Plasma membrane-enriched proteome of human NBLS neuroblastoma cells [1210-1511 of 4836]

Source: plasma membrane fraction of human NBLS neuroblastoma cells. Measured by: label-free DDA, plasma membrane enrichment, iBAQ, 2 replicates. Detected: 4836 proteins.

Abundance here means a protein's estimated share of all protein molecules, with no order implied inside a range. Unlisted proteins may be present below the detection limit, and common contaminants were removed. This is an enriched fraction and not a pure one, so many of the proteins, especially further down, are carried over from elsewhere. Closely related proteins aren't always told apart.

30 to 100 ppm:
Gene name,Usual location
ABCA3,endosome and multivesicular body membrane
ABCE1,cytoplasm and mitochondrion
ABHD17A,cell membrane and endosome membrane
ACTR1B,cytoplasm and cytoskeleton
ADD2,cytoplasm and cytoskeleton
ADD3,cytoplasm and cytoskeleton
ADGRE5,cell membrane and secreted
ADSL,
AIDA,
AIFM1,mitochondrion and cytoplasm
AK1,cytoplasm
AK2,mitochondrion
ALG11,endoplasmic reticulum
ALG5,endoplasmic reticulum
ALK,cell membrane
AP1B1,Golgi and cytoplasmic vesicle
AP1G1,Golgi and cytoplasmic vesicle
AP3M1,Golgi and cytoplasmic vesicle membrane
APEH,cytoplasm
APOO,mitochondrion and secreted
ARHGAP1,cytoplasm
ARL3,Golgi and cytoplasm
ATP11A,cell membrane and early endosome
ATP2B2,cell membrane and synapse
ATP2C1,Golgi
ATP5ME,mitochondrion
ATP8A1,cytoplasmic vesicle and secretory vesicle
ATXN10,cytoplasm and perinuclear region
BCAP29,endoplasmic reticulum
BCL2,mitochondrion and nucleus
BET1L,Golgi
BORCS6,lysosome
BORCS7,lysosome
BTF3,cytoplasm and nucleus
BTF3L4,
C12orf57,cytoplasm
CADM3,cell membrane and cell junction
CAPRIN1,cytoplasm and cytoplasmic ribonucleoprotein granule
CARHSP1,cytoplasm and p-body
CBS,cytoplasm and nucleus
CBX3,nucleus
CCNYL1,cell membrane
CD276,membrane
CDK5,cytoplasm and nucleus
CERS6,endoplasmic reticulum
CHRM1,cell membrane and postsynaptic cell membrane
CHST14,Golgi
CLCN6,late endosome membrane
CLN3,lysosome and late endosome
CLPTM1L,endoplasmic reticulum
CLTB,cytoplasmic vesicle membrane and membrane
CLU,secreted and cytoplasm
CMTM6,cell membrane and early endosome membrane
COPB1,cytoplasm and Golgi
COPS6,nucleus and cytoplasm
COPS7B,cytoplasm and nucleus
COPZ1,cytoplasm and Golgi
COX17,mitochondrion and cytoplasm
COX7A2L,mitochondrion
CPNE8,
CSNK1G1,cytoplasm
CSNK1G2,cytoplasm and cell cortex
CTPS1,cytoplasm and cytosol
CTSL,lysosome and apical cell membrane
CXorf49,
DAG1,secreted and extracellular space
DARS1,cytoplasm and cytosol
DCAKD,
DDAH2,cytoplasm and mitochondrion
DDX21,nucleus and nucleolus
DDX3X,cell membrane and nucleus
DEGS1,mitochondrion and endoplasmic reticulum
DGAT1,endoplasmic reticulum
DHX9,nucleus and nucleoplasm
DIABLO,mitochondrion and cytoplasm
DPY30,nucleus and Golgi
DUT,nucleus and mitochondrion
EFNB1,cell membrane and membrane raft
EFNB3,membrane
EGFR,cell membrane and endoplasmic reticulum
EIF2S1,cytoplasm and stress granule
EIF3I,cytoplasm
EIF3L,cytoplasm
EIF4H,cytoplasm and perinuclear region
ELMOD2,
EMC3,endoplasmic reticulum
EPHA7,cell membrane
EPHB2,cell membrane and cell projection
ERLIN2,endoplasmic reticulum
ESD,cytoplasm and cytoplasmic vesicle
ESYT2,cell membrane and endoplasmic reticulum
FAM177A1,
FH,mitochondrion and cytoplasm
FKBP3,nucleus
FLNB,cytoplasm and cell cortex
FSD1,cytoplasm and cytoskeleton
FUS,nucleus
GALNT16,Golgi
GART,
GLO1,
GLRX,cytoplasm
GMFB,
GNG8,cell membrane
GOLGA7,Golgi
GOLGB1,Golgi
GOLM1,Golgi
GOT1,cytoplasm
GPAT4,endoplasmic reticulum
GPC1,cell membrane and endosome
GPC2,cell membrane and secreted
GPR155,lysosome
GPR89B/GPR89A,Golgi
GPRC5C,cell membrane and cytoplasmic vesicle membrane
GRB2,nucleus and cytoplasm
GRN,secreted and lysosome
GSK3A,
GSK3B,cytoplasm and nucleus
GSTM3,cytoplasm
H3-3A,nucleus and chromosome
HACD2,endoplasmic reticulum
HAT1,nucleus and mitochondrion
HIGD1A,mitochondrion
HNRNPF,nucleus and nucleoplasm
IARS1,cytoplasm and cytosol
ICMT,endoplasmic reticulum
IDH1,cytoplasm and cytosol
IDH2,mitochondrion
IKBIP,endoplasmic reticulum
IMPDH2,cytoplasm and nucleus
INA,
INPP5A,cell membrane and cell projection
INSR,cell membrane and late endosome
IPO7,cytoplasm and nucleus
ITM2C,lysosome and cell membrane
ITPR1,endoplasmic reticulum and cytoplasmic vesicle
JAM3,cell membrane and cell junction
JTB,membrane and mitochondrion
KPNA2,cytoplasm and nucleus
KRTCAP2,endoplasmic reticulum
LAMP5,cell membrane and cytoplasmic vesicle
LARS1,cytoplasm
LCLAT1,endoplasmic reticulum
LETM1,mitochondrion
LGR5,cell membrane and Golgi
LMBRD2,cell membrane
LMNB1,nucleus
LPCAT1,endoplasmic reticulum and Golgi
LRPAP1,rough endoplasmic reticulum lumen and endoplasmic reticulum
LRPPRC,mitochondrion and nucleus
LRRC4B,membrane and presynaptic cell membrane
LSS,endoplasmic reticulum
MAGEB2,
MAGED2,
MAGOH,nucleus and cytoplasm
MAT2A,
MATR3,nucleus
MCM7,nucleus and chromosome
MCTS1,cytoplasm
MOB4,cytoplasm and perinuclear region
MRPL12,mitochondrion
MT-CO2,mitochondrion
MYCBP,cytoplasm and nucleus
MYDGF,secreted and endoplasmic reticulum
NAT14,membrane
NDUFA11,mitochondrion
NDUFA12,mitochondrion
NDUFA13,mitochondrion and nucleus
NDUFA9,mitochondrion
NDUFB10,mitochondrion
NDUFB11,mitochondrion
NDUFB6,mitochondrion
NDUFS1,mitochondrion
NDUFS2,mitochondrion
NDUFS5,mitochondrion
NDUFS6,mitochondrion
NDUFS8,mitochondrion
NDUFV1,mitochondrion
NDUFV2,mitochondrion
NENF,secreted and extracellular space
NHERF1,cytoplasm and apical cell membrane
NIPA1,cell membrane and early endosome
NOS1,cell membrane and sarcolemma
NPC1,late endosome membrane and lysosome
NSDHL,endoplasmic reticulum and lipid droplet
NUMA1,nucleus and nucleoplasm
NUP62,nucleus and nuclear pore complex
OLA1,cytoplasm and nucleus
OXSR1,cytoplasm
PCBD1,cytoplasm and nucleus
PDAP1,
PDCD6IP,cytoplasm and cytosol
PFKL,cytoplasm
PFKM,cytoplasm
PGAP4,Golgi
PIGK,endoplasmic reticulum
PKP4,cell junction and desmosome
PLBD2,lysosome
PLCB3,cytoplasm and membrane
PLPPR4,postsynaptic density membrane
PODXL,apical cell membrane and cell projection
POR,endoplasmic reticulum
PPM1L,membrane
PPT2,lysosome
PREP,cytoplasm
PRKRA,cytoplasm and perinuclear region
PSEN1,endoplasmic reticulum and Golgi
PSMB3,cytoplasm and nucleus
PSMC1,cytoplasm and nucleus
PSMD1,
PSMD11,nucleus and cytoplasm
PSMD2,
PTP4A1,cell membrane and early endosome
PTPN1,endoplasmic reticulum
PTPN11,cytoplasm and nucleus
PTPRE,cell membrane and cytoplasm
PTPRF,membrane
PXDN,secreted and extracellular space
QARS1,cytoplasm and cytosol
RAB12,recycling endosome membrane and lysosome
RAB23,cell membrane and cytoplasm
RAB5B,cell membrane and early endosome membrane
RAB6D,
RAP2A,midbody and cell projection
RARS1,cytoplasm and cytosol
RDH14,
RHOT2,mitochondrion
RPA2,nucleus and pml body
RPL26L1,
RRAS2,cell membrane and Golgi
RRM2,cytoplasm and nucleus
RRP1,nucleus and nucleolus
SARS1,cytoplasm and nucleus
SCARB1,cell membrane and membrane
SCFD1,cytoplasm and endoplasmic reticulum
SEC11C,endoplasmic reticulum
SEC13,cytoplasmic vesicle and copii-coated vesicle membrane
SEC23B,cytoplasmic vesicle and copii-coated vesicle membrane
SEC24C,cytoplasmic vesicle and copii-coated vesicle membrane
SEC62,endoplasmic reticulum
SEMA4C,postsynaptic density membrane and cytoplasmic vesicle
SGTA,cytoplasm and nucleus
SH3BP4,membrane and clathrin-coated pit
SLC12A4,cell membrane
SLC17A5,basolateral cell membrane and cytoplasmic vesicle
SLC20A1,cell membrane
SLC23A2,cell membrane
SLC24A2,cell membrane
SLC25A1,mitochondrion
SLC30A5,Golgi and cytoplasmic vesicle
SLC30A6,Golgi
SLC8A2,cell membrane and basolateral cell membrane
SLC9A6,endosome membrane and recycling endosome membrane
SLCO3A1,basolateral cell membrane and apical cell membrane
SNRPD2,cytoplasm and cytosol
SNU13,nucleus and nucleolus
SPTLC1,endoplasmic reticulum
SPTLC2,endoplasmic reticulum
SRPRA,endoplasmic reticulum
SRSF1,cytoplasm and nucleus
SUMO1,nucleus and cytoplasm
SYNGR3,cytoplasmic vesicle and secretory vesicle
TFPI2,secreted
TIMM50,mitochondrion and nucleus
TIMM9,mitochondrion
TM2D3,membrane
TMEM106B,late endosome membrane and lysosome
TMEM167A,Golgi
TMEM258,membrane and endoplasmic reticulum
TMEM41A,membrane
TMEM41B,endoplasmic reticulum and endomembrane system
TMOD2,cytoplasm and cytoskeleton
TMPO,nucleus and chromosome
TOMM40,mitochondrion
TOMM5,mitochondrion
TOMM7,mitochondrion
TOP1,nucleus and nucleolus
TPBG,cell membrane
TPM2,cytoplasm and cytoskeleton
TPST1,Golgi
TRAP1,mitochondrion
TSPAN15,cell membrane and late endosome membrane
TSPAN7,membrane
TUBB4A,cytoplasm and cytoskeleton
TUBG1/TUBG2,cytoplasm and cytoskeleton
UBE2V2,
UBTD2,cytoplasm
UBXN1,cytoplasm
UFSP2,endoplasmic reticulum and cytoplasm
UNC45A,cytoplasm and perinuclear region
UNC5B,cell membrane and membrane raft
VANGL2,cell membrane
VASN,membrane and secreted
VDAC3,mitochondrion and membrane
VPS26A,cytoplasm and endosome membrane
WARS1,cytoplasm
WASF1,cytoplasm and cytoskeleton
XKR7,cell membrane
XXYLT1,endoplasmic reticulum
YARS1,cytoplasm and nucleus
YIPF3,cell membrane and cytoplasm
YIPF6,Golgi
ZFPL1,Golgi